**Rhodotorula toruloides L-aminoadipate-semialdehyde dehydrogenase (RHTO_01494)**

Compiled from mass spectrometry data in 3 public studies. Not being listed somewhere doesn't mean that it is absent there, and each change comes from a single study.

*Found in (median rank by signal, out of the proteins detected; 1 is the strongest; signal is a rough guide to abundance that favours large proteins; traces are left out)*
* cultured cells — rank 1100 of 2800 (3 studies, 310 to 1200)

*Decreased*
* 120 h stationary phase vs 48 h exponential phase — Rhodotorula toruloides cells grown on xylose in batch bioreactors — 1.9-fold (n=3)
* 168 h late stationary phase vs 48 h exponential phase — Rhodotorula toruloides cells grown on xylose in batch bioreactors — 1.9-fold (n=3)